# Atp5if1 (ATPase inhibitor, mitochondrial), Mus musculus (entries 1 to 181 of 362)

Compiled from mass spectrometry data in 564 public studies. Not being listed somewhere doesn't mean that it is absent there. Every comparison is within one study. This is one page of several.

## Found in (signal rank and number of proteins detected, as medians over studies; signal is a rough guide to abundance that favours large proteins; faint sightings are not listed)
* pelvis; rank 37 of 6100 (1 study)
* forearm bone; rank 56 of 6400 (1 study)
* kidney tubules; rank 62 of 6100 (2 studies, 52 to 71)
* intestine; rank 97 of 7800 (2 studies, 58 to 140)
* intestinal epithelial cells; rank 120 of 7300 (1 study)
* preCFU-E bone marrow progenitors; rank 110 of 4400 (1 study)
* calvaria; rank 120 of 4600 (1 study)
* forebrain excitatory neurons; rank 130 of 4700 (1 study)
* sperm; rank 130 of 4200 (3 studies, 56 to 840)
* bone marrow-derived dendritic cells; rank 140 of 2600 (1 study)
* pancreatic cancer cells; rank 230 of 7100 (1 study)
* circle of Willis; rank 180 of 4000 (1 study)
* small intestine; rank 240 of 6900 (1 study)
* hematopoietic progenitor cells; rank 240 of 6600 (1 study)
* MII oocytes; rank 220 of 5200 (2 studies, 160 to 280)
* motor cortex; rank 140 of 2100 (1 study)
* dorsal root ganglion; rank 290 of 8800 (2 studies, 130 to 440)
* cultured hippocampal neurons; rank 210 of 4400 (1 study)
* late 2-cell embryo; rank 230 of 5200 (2 studies, 200 to 260)
* late 1-cell embryo; rank 230 of 5200 (2 studies, 150 to 310)
* CGR8 cells; rank 250 of 6000 (1 study)
* IMG microglial cells; rank 310 of 7700 (2 studies, 31 to 590)
* bone marrow-derived dendritic cells (Mus musculus with Murine coronavirus); rank 180 of 2600 (1 study)
* Hoxb8 progenitor cells; rank 270 of 4800 (1 study)
* cardiac endothelial cells; rank 190 of 2100 (1 study)
* renal proximal tubule cells; rank 190 of 2000 (1 study)
* leukemia stem cells; rank 320 of 6100 (2 studies, 320 to 330)
* small cell lung cancer cells; rank 330 of 5700 (1 study)
* cortico-hippocampal neurons; rank 280 of 3800 (1 study)
* Purkinje cells; rank 240 of 2600 (1 study)
* mIMCD-3 cells; rank 330 of 5100 (2 studies, 310 to 350)
* Hoxb8-derived neutrophils; rank 300 of 3900 (1 study)
* gonadal white adipocytes; rank 430 of 7600 (1 study)
* Y1 cells; rank 290 of 3400 (1 study)
* hippocampal neurons; rank 450 of 8000 (1 study)
* embryonic cerebral cortex; rank 380 of 5300 (1 study)
* astrocytes; rank 420 of 6200 (1 study)
* pancreatic epithelial cells; rank 410 of 5400 (1 study)
* femur; rank 340 of 3700 (2 studies, 19 to 670)
* bone marrow-derived macrophages (Mus musculus with Mycobacterium avium); rank 260 of 2100 (1 study)
* small intestine epithelium; rank 370 of 4200 (2 studies, 160 to 590)
* hippocampal CA pyramidal cell layer; rank 370 of 3800 (1 study)
* striatum; rank 420 of 4700 (9 studies, middle half 270 to 580)
* cultured microglia; rank 530 of 7000 (1 study)
* heart left ventricle; rank 430 of 4600 (4 studies, 280 to 1700)
* skin; rank 460 of 5100 (2 studies, 420 to 500)
* osteoclasts; rank 380 of 3400 (1 study)
* pancreas; rank 540 of 7000 (3 studies, 85 to 920)
* MEF cells; rank 480 of 5100 (1 study)
* muscle stem cells; rank 520 of 5900 (2 studies, 500 to 550)
* kidney glomerulus; rank 640 of 8800 (1 study)
* tenocytes; rank 540 of 6200 (1 study)
* BMA3.1A7 cells; rank 520 of 5500 (1 study)
* visceral adipose tissue; rank 550 of 6300 (2 studies, 94 to 1000)
* left ventricle; rank 490 of 4900 (4 studies, 240 to 1900)
* cortical neurons; rank 520 of 5200 (8 studies, middle half 260 to 650)
* colon epithelial cells; rank 570 of 5800 (4 studies, 72 to 3400)
* pancreatic islets; rank 640 of 7000 (4 studies, 470 to 810)
* cortical neurons (Mus musculus with West Nile virus); rank 540 of 4800 (1 study)
* MutuDC cells; rank 630 of 6400 (1 study)
* primary myoblasts; rank 560 of 5000 (2 studies, 400 to 720)
* sciatic nerve; rank 650 of 6700 (4 studies, 460 to 800)
* kidney medullary cells; rank 520 of 4200 (1 study)
* type II pneumocytes; rank 320 of 1600 (1 study)
* C2C12 myotubes; rank 490 of 3600 (3 studies, 290 to 1300)
* proximal colon; rank 630 of 5900 (1 study)
* Paneth cells; rank 560 of 4600 (1 study)
* Paneth cells (Mus musculus with Salmonella enterica); rank 560 of 4600 (1 study)
* brain; rank 600 of 5300 (31 studies, middle half 270 to 920)
* microglia; rank 660 of 6300 (7 studies, 300 to 2900)
* Neuro-2a cells; rank 610 of 5200 (4 studies, 200 to 900)
* testis; rank 650 of 5900 (7 studies, 140 to 2000)
* glomerulus; rank 600 of 5000 (4 studies, 200 to 920)
* kidney; rank 570 of 4600 (22 studies, middle half 350 to 1200)
* cecum; rank 570 of 4200 (1 study)
* bone marrow; rank 600 of 4400 (4 studies, 450 to 1500)
* heart; rank 540 of 3500 (26 studies, middle half 250 to 760)
* lung tumor; rank 640 of 5000 (2 studies, 100 to 1200)
* J774A.1 cells; rank 710 of 5900 (1 study)
* inhibitory forebrain neurons; rank 570 of 3800 (1 study)
* GT1-7 cells; rank 570 of 3700 (1 study)
* hippocampus; rank 600 of 4100 (32 studies, middle half 310 to 1200)
* colon epithelium (Mus musculus with Citrobacter rodentium); rank 760 of 6300 (1 study)
* blood basophils; rank 590 of 3700 (1 study)
* RIL-175 cells; rank 420 of 1900 (1 study)
* preMegE bone marrow progenitors; rank 640 of 4200 (1 study)
* gastric epithelial cells; rank 650 of 4400 (1 study)
* superior mesenteric artery; rank 480 of 2400 (1 study)
* kidney (Mus musculus with Mouse kidney parvovirus); rank 450 of 2100 (1 study)
* blood progenitor cells; rank 910 of 8300 (1 study)
* thoracic aorta; rank 890 of 7900 (1 study)
* immortalized bone marrow-derived macrophages; rank 660 of 4300 (4 studies, 230 to 1300)
* cortical cultures (Mus musculus with Human alphaherpesvirus 1); rank 650 of 4100 (1 study)
* colon enterocytes; rank 400 of 1500 (1 study)
* hypothalamus; rank 810 of 6000 (7 studies, 140 to 4200)
* lineage-negative bone marrow cells; rank 670 of 4000 (1 study)
* preosteoclasts; rank 790 of 5600 (1 study)
* 4-cell embryo; rank 610 of 3300 (2 studies, 240 to 970)
* marginal zone B cells; rank 740 of 4900 (1 study)
* splenic marginal zone B cells; rank 740 of 4900 (1 study)
* epididymal white adipose tissue; rank 740 of 4800 (3 studies, 440 to 820)
* intestinal organoids; rank 730 of 4600 (3 studies, 530 to 760)
* retina; rank 720 of 4500 (6 studies, 120 to 1100)
* colon absorptive progenitor cells; rank 460 of 1600 (1 study)
* cardiac outflow tract; rank 890 of 6200 (1 study)
* kidney abscess (Mus musculus with Staphylococcus aureus); rank 530 of 2100 (1 study)
* distal colon; rank 890 of 6000 (1 study)
* BV-2 cells; rank 900 of 6100 (4 studies, 440 to 2600)
* blastocyst; rank 750 of 4200 (5 studies, 370 to 2300)
* ileum; rank 710 of 3600 (2 studies, 520 to 890)
* forepaw; rank 500 of 1800 (1 study)
* colon crypt stem cells; rank 480 of 1600 (1 study)
* subcutaneous adipose tissue; rank 960 of 6200 (2 studies, 320 to 1600)
* dentate gyrus granule cell layer; rank 750 of 3700 (1 study)
* CD4+ T cells; rank 1000 of 7100 (5 studies, 280 to 4500)
* myeloid-derived suppressor cells; rank 230 of 340 (1 study)
* RAW264.7 cells (Mus musculus with Streptococcus suis); rank 680 of 2800 (1 study)
* bone marrow monocytes; rank 820 of 4100 (1 study)
* bone marrow-derived macrophages; rank 760 of 3600 (9 studies, middle half 270 to 1100)
* embryonic stem cells; rank 930 of 5300 (17 studies, middle half 740 to 1400)
* RAW264.7 cells; rank 900 of 4900 (5 studies, 120 to 1200)
* peritoneal macrophages; rank 1100 of 6800 (1 study)
* cortical cultures; rank 860 of 4200 (1 study)
* left atrium; rank 970 of 5300 (2 studies, 410 to 1500)
* Hoxb8-FL cells; rank 680 of 2600 (1 study)
* embryo; rank 980 of 5400 (2 studies, 280 to 1700)
* colonic mucus; rank 530 of 1500 (1 study)
* cortex; rank 690 of 2500 (3 studies, 540 to 1100)
* forebrain; rank 940 of 4700 (2 studies, 540 to 1400)
* lung; rank 990 of 5000 (14 studies, middle half 480 to 1300)
* ileum (Mus musculus with Schistosoma mansoni); rank 460 of 1100 (1 study)
* prostate; rank 790 of 3100 (2 studies, 630 to 940)
* morula; rank 930 of 4300 (2 studies, 300 to 1600)
* AML12 cells; rank 1100 of 5800 (2 studies, 970 to 1200)
* spleen; rank 1200 of 7000 (8 studies, middle half 900 to 2400)
* MC3T3 cells; rank 320 of 480 (1 study)
* stomach; rank 1300 of 7700 (2 studies, 300 to 2300)
* cerebral cortex; rank 980 of 4400 (12 studies, middle half 550 to 1400)
* abscess interface (Mus musculus with Staphylococcus aureus); rank 700 of 2200 (1 study)
* prefrontal cortex; rank 1100 of 5100 (3 studies, 340 to 1500)
* spinal cord; rank 880 of 3300 (6 studies, 71 to 2000)
* aorta; rank 930 of 3600 (3 studies, 680 to 1700)
* ovary; rank 1300 of 6900 (2 studies, 210 to 2400)
* cerebellum; rank 940 of 3500 (12 studies, middle half 210 to 2100)
* podocytes; rank 950 of 3500 (1 study)
* peritoneal exudate cells; rank 1100 of 4700 (1 study)
* spermatocytes; rank 1300 of 7000 (1 study)
* spinal cord stem cell cultures; rank 1100 of 4900 (1 study)
* skin fibroblasts; rank 1200 of 5400 (1 study)
* embryonic fibroblasts; rank 1300 of 6400 (20 studies, middle half 800 to 1800)
* kidney cortex; rank 680 of 1700 (2 studies, 530 to 840)
* colon secretory progenitor cells; rank 560 of 1100 (1 study)
* frontal cortex; rank 1100 of 4000 (2 studies, 150 to 1900)
* T cells; rank 1300 of 6100 (3 studies, 920 to 1400)
* reprogrammed hepatocytes; rank 1100 of 3800 (1 study)
* heart infarct border zone; rank 920 of 2900 (1 study)
* C2C12 myoblasts; rank 710 of 1700 (1 study)
* posterior presomitic mesoderm; rank 1500 of 7400 (1 study)
* lung neutrophils; rank 1100 of 3800 (1 study)
* bone marrow neutrophils; rank 1100 of 4000 (3 studies, 610 to 1900)
* right atrium; rank 1300 of 5500 (2 studies, 670 to 2000)
* sublingual gland; rank 1100 of 3900 (1 study)
* lens; rank 980 of 3100 (2 studies, 680 to 1300)
* cancer-associated fibroblasts; rank 1300 of 5500 (1 study)
* EpH4 cells; rank 760 of 1800 (1 study)
* spinal cord neural stem cells; rank 1300 of 5400 (1 study)
* somites; rank 1600 of 7500 (1 study)
* colon; rank 1100 of 3700 (8 studies, middle half 560 to 1500)
* Ba/F3 cells; rank 1400 of 5700 (1 study)
* LM3 cells; rank 1400 of 5800 (1 study)
* splenic red pulp macrophages; rank 1500 of 6400 (1 study)
* urine; rank 840 of 2000 (1 study)
* induced regulatory T cells; rank 1200 of 3800 (1 study)
* cardiomyocytes; rank 1200 of 3700 (2 studies, 880 to 1400)
* fibroblasts; rank 1500 of 6400 (2 studies, 1200 to 1900)
* nucleus accumbens; rank 830 of 1900 (1 study)
* anterior presomitic mesoderm; rank 1700 of 7500 (1 study)
* hepatocytes; rank 1600 of 6600 (3 studies, 1100 to 4200)
* mesangial cells; rank 1200 of 3500 (1 study)
* jejunum; rank 1400 of 5400 (3 studies, 390 to 1600)
* corpus callosum; rank 1300 of 4500 (1 study)